== Chlorocebus sabaeus ZNF830, Zinc finger protein 830 ==

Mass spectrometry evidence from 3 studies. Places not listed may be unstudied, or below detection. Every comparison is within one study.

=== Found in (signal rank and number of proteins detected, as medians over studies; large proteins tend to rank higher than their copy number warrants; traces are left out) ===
  Vero E6 cells; rank 3000 of 6100 (1 study)
  Vero E6 cells (Chlorocebus sabaeus with Severe acute respiratory syndrome coronavirus 2); rank 2800 of 5200 (2 studies, 2800 to 2900)
  COS-7 cells; rank 4600 of 7900 (1 study)